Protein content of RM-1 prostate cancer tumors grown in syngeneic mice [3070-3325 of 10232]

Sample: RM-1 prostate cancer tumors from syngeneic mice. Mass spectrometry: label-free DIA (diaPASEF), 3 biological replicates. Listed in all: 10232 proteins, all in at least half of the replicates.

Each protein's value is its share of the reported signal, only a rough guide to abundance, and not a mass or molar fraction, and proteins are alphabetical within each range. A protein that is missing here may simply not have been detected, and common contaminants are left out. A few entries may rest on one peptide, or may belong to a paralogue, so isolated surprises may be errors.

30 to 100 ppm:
Aak1 (AP2-associated protein kinase 1) [Q3UHJ0]; Abcf3 (ATP-binding cassette sub-family F member 3) [Q8K268]; Acot13 (Acyl-coenzyme A thioesterase 13) [Q9CQR4]; Acot8 (Acyl-coenzyme A thioesterase 8) [P58137]; Adat1 (tRNA-specific adenosine deaminase 1) [Q9JHI2]; Adipoq (Adiponectin) [Q60994]; Adk (Adenosine kinase) [P55264]; Agfg1 (Arf-GAP domain and FG repeat-containing protein 1) [Q8K2K6]; Agpat5 (1-acyl-sn-glycerol-3-phosphate acyltransferase epsilon) [Q9D1E8]; Ak1 (Adenylate kinase isoenzyme 1) [Q9R0Y5]; Akr1e2 (1,5-anhydro-D-fructose reductase) [Q9DCT1]; Alcam (CD166 antigen) [Q61490].
Aldoc (Fructose-bisphosphate aldolase C) [P05063]; Alkbh5 (RNA demethylase ALKBH5) [Q3TSG4]; Anapc1 (Anaphase-promoting complex subunit 1) [P53995]; Arap3 (Arf-GAP with Rho-GAP domain, ANK repeat and PH domain-containing protein 3) [Q8R5G7]; Arfgap2 (ADP-ribosylation factor GTPase-activating protein 2) [Q99K28]; Arhgap18 (Rho GTPase-activating protein 18) [Q8K0Q5]; Arhgap23 (Rho GTPase-activating protein 23) [Q69ZH9]; Arih1 (E3 ubiquitin-protein ligase ARIH1) [Q9Z1K5]; Armt1 (Damage-control phosphatase ARMT1) [A6H630]; Ash2l (Set1/Ash2 histone methyltransferase complex subunit ASH2) [Q91X20]; Atp6v0a1 (V-type proton ATPase 116 kDa subunit a 1) [Q9Z1G4]; Atp8b2 (Phospholipid-transporting ATPase ID) [P98199].
Bphl (Serine hydrolase BPHL) [Q8R164]; Cand2 (Cullin-associated NEDD8-dissociated protein 2) [Q6ZQ73]; Capn5 (Calpain-5) [O08688]; Carmil3 (Capping protein, Arp2/3 and myosin-I linker protein 3) [Q3UFQ8]; Cask (Peripheral plasma membrane protein CASK) [O70589]; Cbr4 (3-oxoacyl-[acyl-carrier-protein] reductase) [Q91VT4]; Ccdc22 (Coiled-coil domain-containing protein 22) [Q9JIG7]; Ccdc51 (Mitochondrial potassium channel) [Q3URS9]; Ccdc86 (Coiled-coil domain-containing protein 86) [Q9JJ89]; Ccnk (Cyclin-K) [O88874]; Cdk7 (Cyclin-dependent kinase 7) [Q03147]; Ces1c (Carboxylesterase 1C) [P23953].
Cggbp1 (CGG triplet repeat-binding protein 1) [Q8BHG9]; Ckm (Creatine kinase M-type) [P07310]; Clip1 (CAP-Gly domain-containing linker protein 1) [Q922J3]; Cmtm3 (CKLF-like MARVEL transmembrane domain-containing protein 3) [Q99LJ5]; Commd10 (COMM domain-containing protein 10) [Q8JZY2]; Cux1 (Homeobox protein cut-like 1) [P53564]; Cwc27 (Spliceosome-associated protein CWC27 homolog) [Q3TKY6]; Dcun1d4 (DCN1-like protein 4) [Q8CCA0]; Def6 (Differentially expressed in FDCP 6) [Q8C2K1]; Dennd10 (DENN domain-containing protein 10) [Q9D8N2]; Dguok (Deoxyguanosine kinase, mitochondrial) [Q9QX60]; Dlgap4 (Disks large-associated protein 4) [B1AZP2].
Dnajb12 (DnaJ homolog subfamily B member 12) [Q9QYI4]; Dnph1 (5-hydroxymethyl-dUMP N-hydrolase) [Q80VJ3]; Dpagt1 (UDP-N-acetylglucosamine--dolichyl-phosphate N-acetylglucosaminephosphotransferase) [P42867]; Drp2 (Dystrophin-related protein 2) [Q05AA6]; Eif2b2 (Translation initiation factor eIF2B subunit beta) [Q99LD9]; Eif2d (Eukaryotic translation initiation factor 2D) [Q61211]; Elac2 (Zinc phosphodiesterase ELAC protein 2) [Q80Y81]; Eno3 (Beta-enolase) [P21550]; Exoc4 (Exocyst complex component 4) [O35382]; Fahd1 (Oxaloacetate tautomerase FAHD1, mitochondrial) [Q8R0F8]; Fau (Ubiquitin-like FUBI-ribosomal protein eS30 fusion protein) [P62862]; Fbxo22 (F-box only protein 22) [Q78JE5].
Fbxo6 (F-box only protein 6) [Q9QZN4]; Fcgr1 (High affinity immunoglobulin gamma Fc receptor I) [P26151]; Fetub (Fetuin-B) [Q9QXC1]; Fyttd1 (UAP56-interacting factor) [Q91Z49]; Gabpa (GA-binding protein alpha chain) [Q00422]; Gak (Cyclin-G-associated kinase) [Q99KY4]; Gapvd1 (GTPase-activating protein and VPS9 domain-containing protein 1) [Q6PAR5]; Gbe1 (1,4-alpha-glucan-branching enzyme) [Q9D6Y9]; Gcdh (Glutaryl-CoA dehydrogenase, mitochondrial) [Q60759]; Gclm (Glutamate--cysteine ligase regulatory subunit) [O09172]; Gga1 (ADP-ribosylation factor-binding protein GGA1) [Q8R0H9]; Gigyf2 (GRB10-interacting GYF protein 2) [Q6Y7W8].
Gimap4 (GTPase IMAP family member 4) [Q99JY3]; Gm2a (Ganglioside GM2 activator) [Q60648]; Gmds (GDP-mannose 4,6 dehydratase) [Q8K0C9]; Gmppa (Mannose-1-phosphate guanylyltransferase regulatory subunit alpha) [Q922H4]; Gnl2 (Nucleolar GTP-binding protein 2) [Q99LH1]; Gnpat (Dihydroxyacetone phosphate acyltransferase) [P98192]; Gnpda2 (Glucosamine-6-phosphate deaminase 2) [Q9CRC9]; Golga2 (Golgin subfamily A member 2) [Q921M4]; Grin3b (Glutamate receptor ionotropic, NMDA 3B) [Q91ZU9]; Gtf3c1 (General transcription factor 3C polypeptide 1) [Q8K284]; Gys1 (Glycogen [starch] synthase, muscle) [Q9Z1E4]; Hacd3 (Very-long-chain (3R)-3-hydroxyacyl-CoA dehydratase 3) [Q8K2C9].
Helz (Probable helicase with zinc finger domain) [Q6DFV5]; Hsd17b7 (3-keto-steroid reductase/17-beta-hydroxysteroid dehydrogenase 7) [O88736]; Hsdl1 (Inactive hydroxysteroid dehydrogenase-like protein 1) [Q8BTX9]; Huwe1 (E3 ubiquitin-protein ligase HUWE1) [Q7TMY8]; Hypk (Huntingtin-interacting protein K) [Q9CR41]; Ifih1 (Interferon-induced helicase C domain-containing protein 1) [Q8R5F7]; Ift74 (Intraflagellar transport protein 74 homolog) [Q8BKE9]; Igkc (Immunoglobulin kappa constant) [P01837]; Ilvbl (2-hydroxyacyl-CoA lyase 2) [Q8BU33]; Inava (Innate immunity activator protein) [Q7TN12]; Inpp5k (Inositol polyphosphate 5-phosphatase K) [Q8C5L6]; Ints10 (Integrator complex subunit 10) [Q8K2A7].
Ints2 (Integrator complex subunit 2) [Q80UK8]; Ints4 (Integrator complex subunit 4) [Q8CIM8]; Ipo11 (Importin-11) [Q8K2V6]; Irf2bp1 (Interferon regulatory factor 2-binding protein 1) [Q8R3Y8]; Isy1 (Pre-mRNA-splicing factor ISY1 homolog) [Q69ZQ2]; Kctd10 (BTB/POZ domain-containing adapter for CUL3-mediated RhoA degradation protein 3) [Q922M3]; Kctd12 (BTB/POZ domain-containing protein KCTD12) [Q6WVG3]; Kiaa2013 (Uncharacterized protein KIAA2013) [Q91X21]; Klc1 (Kinesin light chain 1) [O88447]; L2hgdh (L-2-hydroxyglutarate dehydrogenase, mitochondrial) [Q91YP0]; Lamtor2 (Ragulator complex protein LAMTOR2) [Q9JHS3]; Lamtor5 (Ragulator complex protein LAMTOR5) [Q9D1L9].
Larp4b (La-related protein 4B) [Q6A0A2]; Ldlr (Low-density lipoprotein receptor) [P35951]; Lig3 (DNA ligase 3) [P97386]; Lrrc57 (Leucine-rich repeat-containing protein 57) [Q9D1G5]; Lrrc8c (Volume-regulated anion channel subunit LRRC8C) [Q8R502]; Lrrc8d (Volume-regulated anion channel subunit LRRC8D) [Q8BGR2]; Lrrfip1 (Leucine-rich repeat flightless-interacting protein 1) [Q3UZ39]; Lsg1 (Large subunit GTPase 1 homolog) [Q3UM18]; Ltf (Lactotransferrin) [P08071]; Mapk10 (Mitogen-activated protein kinase 10) [Q61831]; Med21 (Mediator of RNA polymerase II transcription subunit 21) [Q9CQ39]; Mettl16 (RNA N(6)-adenosine-methyltransferase METTL16) [Q9CQG2].
Mgst1 (Microsomal glutathione S-transferase 1) [Q91VS7]; Mon2 (Protein MON2 homolog) [Q80TL7]; Mrpl3 (Large ribosomal subunit protein uL3m) [Q99N95]; Mrpl40 (Large ribosomal subunit protein mL40) [Q9Z2Q5]; Mrpl48 (Large ribosomal subunit protein mL48) [Q8JZS9]; Mrpl58 (Large ribosomal subunit protein mL62) [Q8R035]; Mrps24 (Small ribosomal subunit protein uS3m) [Q9CQV5]; Mrps30 (Large ribosomal subunit protein mL65) [Q9D0G0]; Mtif2 (Translation initiation factor IF-2, mitochondrial) [Q91YJ5]; Mtmr2 (Phosphatidylinositol-3,5-bisphosphate 3-phosphatase MTMR2) [Q9Z2D1]; Nacc1 (Nucleus accumbens-associated protein 1) [Q7TSZ8]; Nars2 (Asparaginyl-tRNA synthetase) [Q8BGV0].
Ndc1 (Nucleoporin NDC1) [Q8VCB1]; Ndufaf7 (Protein arginine methyltransferase NDUFAF7, mitochondrial) [Q9CWG8]; Nfix (Nuclear factor 1 X-type) [P70257]; Nfkb1 (Nuclear factor NF-kappa-B p105 subunit) [P25799]; Nfyb (Nuclear transcription factor Y subunit beta) [P63139]; Ngdn (Neuroguidin) [Q9DB96]; Nhlrc2 (NHL repeat-containing protein 2) [Q8BZW8]; Nit1 (Deaminated glutathione amidase) [Q8VDK1]; Nol8 (Nucleolar protein 8) [Q3UHX0]; Notch2 (Neurogenic locus notch homolog protein 2) [O35516]; Nt5c2 (Cytosolic purine 5'-nucleotidase) [Q3V1L4]; Nutf2 (Nuclear transport factor 2) [P61971].
Oga (Protein O-GlcNAcase) [Q9EQQ9]; Parp4 (Protein mono-ADP-ribosyltransferase PARP4) [E9PYK3]; Pc (Pyruvate carboxylase, mitochondrial) [Q05920]; Pcid2 (PCI domain-containing protein 2) [Q8BFV2]; Pdcd2 (Programmed cell death protein 2) [P46718]; Pde12 (2',5'-phosphodiesterase 12) [Q3TIU4]; Pdxk (Pyridoxal kinase) [Q8K183]; Pgs1 (CDP-diacylglycerol--glycerol-3-phosphate 3-phosphatidyltransferase, mitochondrial) [Q8BHF7]; Phip (PH-interacting protein) [Q8VDD9]; Phldb1 (Pleckstrin homology-like domain family B member 1) [Q6PDH0]; Phpt1 (14 kDa phosphohistidine phosphatase) [Q9DAK9]; Plet1 (Placenta-expressed transcript 1 protein) [Q8VEN2].
Plpbp (Pyridoxal phosphate homeostasis protein) [Q9Z2Y8]; Pola1 (DNA polymerase alpha catalytic subunit) [P33609]; Polr2l (DNA-directed RNA polymerases I, II, and III subunit RPABC5) [P62876]; Ppil4 (Peptidyl-prolyl cis-trans isomerase-like 4) [Q9CXG3]; Ppp2r5a (Serine/threonine-protein phosphatase 2A 56 kDa regulatory subunit alpha isoform) [Q6PD03]; Prickle1 (Prickle-like protein 1) [Q3U5C7]; Prkar2b (cAMP-dependent protein kinase type II-beta regulatory subunit) [P31324]; Prps2 (Ribose-phosphate pyrophosphokinase 2) [Q9CS42]; Psmf1 (Proteasome inhibitor PI31 subunit) [Q8BHL8]; Psmg2 (Proteasome assembly chaperone 2) [Q9EST4]; Pter (N-acetyltaurine hydrolase) [Q60866]; Qpctl (Glutaminyl-peptide cyclotransferase-like protein) [Q8BH73].
Qsox1 (Sulfhydryl oxidase 1) [Q8BND5]; Rab32 (Ras-related protein Rab-32) [Q9CZE3]; Rab35 (Ras-related protein Rab-35) [Q6PHN9]; Rabep2 (Rab GTPase-binding effector protein 2) [Q91WG2]; Raet1e (Retinoic acid early-inducible protein 1-epsilon) [Q9CZQ6]; Rap2b (Ras-related protein Rap-2b) [P61226]; Rbbp5 (Retinoblastoma-binding protein 5) [Q8BX09]; Rexo4 (RNA exonuclease 4) [Q6PAQ4]; Rfc3 (Replication factor C subunit 3) [Q8R323]; Ric8a (Chaperone Ric-8A) [Q3TIR3]; Rida (2-iminobutanoate/2-iminopropanoate deaminase) [P52760]; Ripk3 (Receptor-interacting serine/threonine-protein kinase 3) [Q9QZL0].
Rnf121 (E3 ubiquitin ligase Rnf121) [Q8R1Z9]; Rnf126 (E3 ubiquitin-protein ligase RNF126) [Q91YL2]; Rnf20 (E3 ubiquitin-protein ligase BRE1A) [Q5DTM8]; Rnf40 (E3 ubiquitin-protein ligase BRE1B) [Q3U319]; Rprd1a (Regulation of nuclear pre-mRNA domain-containing protein 1A) [Q8VDS4]; Rragd (Ras-related GTP-binding protein D) [Q7TT45]; Sccpdh (Saccharopine dehydrogenase-like oxidoreductase) [Q8R127]; Sdf2 (Stromal cell-derived factor 2) [Q9DCT5]; Sec24a (Protein transport protein Sec24A) [Q3U2P1]; Septin10 (Septin-10) [Q8C650]; Serinc1 (Serine incorporator 1) [Q9QZI8]; Setd3 (Actin-histidine N-methyltransferase) [Q91WC0].
Setd7 (Histone-lysine N-methyltransferase SETD7) [Q8VHL1]; Sh2d3c (SH2 domain-containing protein 3C) [Q9QZS8]; Sipa1 (Signal-induced proliferation-associated protein 1) [P46062]; Slc4a7 (Sodium bicarbonate cotransporter 3) [Q8BTY2]; Slx9 (Ribosome biogenesis protein SLX9 homolog) [P58468]; Smad4 (Mothers against decapentaplegic homolog 4) [P97471]; Smpd2 (Sphingomyelin phosphodiesterase 2) [O70572]; Snx17 (Sorting nexin-17) [Q8BVL3]; Spart (Spartin) [Q8R1X6]; Spry4 (Protein sprouty homolog 4) [Q9WTP2]; Spryd4 (SPRY domain-containing protein 4) [Q91WK1]; Ssbp1 (Single-stranded DNA-binding protein, mitochondrial) [Q9CYR0].
Ssna1 (Microtubule nucleation factor SSNA1) [Q9JJ94]; St3gal2 (CMP-N-acetylneuraminate-beta-galactosamide-alpha-2,3-sialyltransferase 2) [Q11204]; Stat5b (Signal transducer and activator of transcription 5B) [P42232]; Stx6 (Syntaxin-6) [Q9JKK1]; Stxbp2 (Syntaxin-binding protein 2) [Q64324]; Supt4h1a/Supt4h1b (Transcription elongation factor SPT4-A) [P63271]; Swi5 (DNA repair protein SWI5 homolog) [Q8K3D3]; Synj2bp (Synaptojanin-2-binding protein) [Q9D6K5]; Tfam (Transcription factor A, mitochondrial) [P40630]; Tfip11 (Tuftelin-interacting protein 11) [Q9ERA6]; Thumpd3 (tRNA (guanine(6)-N(2))-methyltransferase THUMP3) [P97770]; Thyn1 (Thymocyte nuclear protein 1) [Q91YJ3].
Tmem131l (Transmembrane protein 131-like) [Q3U3D7]; Tmem161a (Transmembrane protein 161A) [Q8VCA6]; Tmem63a (Mechanosensitive cation channel TMEM63A) [Q91YT8]; Tmem70 (Transmembrane protein 70, mitochondrial) [Q921N7]; Tmsb10 (Thymosin beta-10) [Q6ZWY8]; Tollip (Toll-interacting protein) [Q9QZ06]; Tom1l2 (TOM1-like protein 2) [Q5SRX1]; Tpcn1 (Two pore calcium channel protein 1) [Q9EQJ0]; Tradd (Tumor necrosis factor receptor type 1-associated DEATH domain protein) [Q3U0V2]; Tram2 (Translocating chain-associated membrane protein 2) [Q924Z5]; Trim47 (E3 ubiquitin-protein ligase TRIM47) [Q8C0E3]; Trip13 (Pachytene checkpoint protein 2 homolog) [Q3UA06].
Tspan31 (Tetraspanin-31) [Q9CQ88]; Tubb2b (Tubulin beta-2B chain) [Q9CWF2]; Tubg1 (Tubulin gamma-1 chain) [P83887]; Uap1 (UDP-N-acetylhexosamine pyrophosphorylase) [Q91YN5]; Uba5 (Ubiquitin-like modifier-activating enzyme 5) [Q8VE47]; Ube2o ((E3-independent) E2 ubiquitin-conjugating enzyme UBE2O) [Q6ZPJ3]; Ube2r2 (Ubiquitin-conjugating enzyme E2 R2) [Q6ZWZ2]; Ube2t (Ubiquitin-conjugating enzyme E2 T) [Q9CQ37]; Ubr2 (E3 ubiquitin-protein ligase UBR2) [Q6WKZ8]; Uhrf1 (E3 ubiquitin-protein ligase UHRF1) [Q8VDF2]; Urod (Uroporphyrinogen decarboxylase) [P70697]; Use1 (Vesicle transport protein USE1) [Q9CQ56].
Usp10 (Ubiquitin carboxyl-terminal hydrolase 10) [P52479]; Utp14a (U3 small nucleolar RNA-associated protein 14 homolog A) [Q640M1]; Uxs1 (UDP-glucuronic acid decarboxylase 1) [Q91XL3]; Vps28 (Vacuolar protein sorting-associated protein 28 homolog) [Q9D1C8]; Vps33a (Vacuolar protein sorting-associated protein 33A) [Q9D2N9]; Wdr11 (WD repeat-containing protein 11) [Q8K1X1]; Wiz (Protein Wiz) [O88286]; Wtap (Pre-mRNA-splicing regulator WTAP) [Q9ER69]; Wwp1 (NEDD4-like E3 ubiquitin-protein ligase WWP1) [Q8BZZ3]; Xpo4 (Exportin-4) [Q9ESJ0]; Ykt6 (Synaptobrevin homolog YKT6) [Q9CQW1]; Ylpm1 (YLP motif-containing protein 1) [Q9R0I7].
Ythdc1 (YTH domain-containing protein 1) [E9Q5K9]; Zbtb11 (Zinc finger and BTB domain-containing protein 11) [G5E8B9]; Zfpl1 (Zinc finger protein-like 1) [Q9DB43]; Znf326 (DBIRD complex subunit ZNF326) [O88291].